Title: Arsk – Arylsulfatase K, Mus musculus [Q9D2L1]

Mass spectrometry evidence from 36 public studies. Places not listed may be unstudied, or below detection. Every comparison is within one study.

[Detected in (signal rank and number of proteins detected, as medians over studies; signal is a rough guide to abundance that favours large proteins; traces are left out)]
• cerebrospinal fluid [#1200 of 1900 (1 study)]
• podocytes [#3100 of 7400 (1 study)]
• microglia [#3300 of 6200 (2 studies, 800 to 5700)]
• liver sinusoidal endothelial cells [#3300 of 6500 (1 study)]
• cortical astrocytes [#3400 of 6500 (1 study)]
• spinal cord stem cell cultures [#3700 of 7700 (1 study)]
• large intestine [#3700 of 7300 (1 study)]
• splenic red pulp macrophages [#3400 of 6400 (1 study)]
• Th17 cells [#3400 of 6000 (1 study)]
• preosteoclasts [#3300 of 5600 (1 study)]
• fibroblasts [#4000 of 7900 (1 study)]
• embryonic fibroblasts [#4100 of 8200 (3 studies, 3300 to 5000)]
• skin fibroblasts [#3400 of 5400 (1 study)]
• bone marrow-derived macrophages [#3800 of 6200 (5 studies, 1400 to 4900)]
• cultured microglia [#4500 of 7000 (1 study)]
• hepatoma cells [#5100 of 8600 (1 study)]
• lung fibroblasts [#4700 of 7100 (1 study)]
• ovary [#5500 of 7900 (1 study)]
• spinal cord macrophages [#5800 of 8400 (1 study)]
• glomeruli [#6600 of 9700 (1 study)]

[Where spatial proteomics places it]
• mitochondrion (UniProt gives secreted and lysosome) [liver]

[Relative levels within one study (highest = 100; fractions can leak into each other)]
• kidney 100, large intestine 96, liver 73, gonadal adipose tissue 64, down to spleen 40

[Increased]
• pexidartinib (PLX3397) microglia depletion vs untreated control [cerebrospinal fluid of 3-month-old C57BL/6J mice]: 2.4-fold (n=9)
• Dmxl1 and Dmxl2 double knockout vs control sgRNA [conditioned Opti-MEM medium (secretome) of doxycycline-induced Cas9 mouse embryonic fibroblasts]: 5.5-fold (n=5)
• Elp3 knockout vs control, both DMSO [mouse EPP2 pancreatic cancer cells with doxycycline-induced Cas9]: 1.9-fold (n=5)
• 32 °C vs 37 °C, both in 350 mOsm/l medium [quiescent primary lung fibroblasts from mice, grown to confluence in culture]: 1.6-fold (n=2)

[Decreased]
• trametinib plus nintedanib (3 days) vs untreated [secreted proteins in concentrated culture supernatant of mouse 9091 pancreatic cancer cells]: 1.8-fold (n=3)
• LPS (10 ng/ml, 24 h) vs untreated [bone marrow-derived macrophages differentiated in vitro with M-CSF from C57BL/6J mice]: 1.6-fold (n=4)
• 4 weeks vs 1 week of age [kidney of C57BL/6J mice]: 3-fold (n=10)
• hepatocyte Tsc1 knockout vs wild type [livers of adult female mice after 24 h fasting]: 1.6-fold (n=4)
• hepatocyte Tsc1 knockout with RagA GTP vs wild type [livers of adult female mice after 24 h fasting]: 1.4-fold (n=4)
• IL-4 vs untreated [cultured primary mouse mast cells]: 1.6-fold (n=4)
• IL-4 and IL-33 vs untreated [cultured primary mouse mast cells]: 1.6-fold (n=4)
• Tmed6 knockdown vs control [mouse MIN6 pancreatic beta-cells]: 1.6-fold (n=4)

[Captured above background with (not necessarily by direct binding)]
• LysoTag lysosome IP vs mock IP, wild-type VPS35 [anti-HA pull-downs from immortalized mouse embryonic fibroblasts]: 37-fold (n=6)
• LysoTag lysosome IP vs mock IP, VPS35 D620N [anti-HA pull-downs from immortalized mouse embryonic fibroblasts]: 59-fold (n=6)
• LysoTag lysosome IP vs mock IP [anti-HA pull-downs from homozygous VPS35 D620N knock-in mouse embryonic fibroblasts]: 22-fold (n=6)
• TMEM192-3xHA Lyso-IP vs TMEM192-2xFlag control IP [lysosomal immunoprecipitates from doxycycline-inducible Cas9 mouse embryonic fibroblasts expressing TMEM192 tags]: 4.8-fold (n=4)
• LysoTag (L+) lysosome IP vs control (L-) IP [lysosome immunoprecipitates from liver of adult mice]: 38-fold (n=3)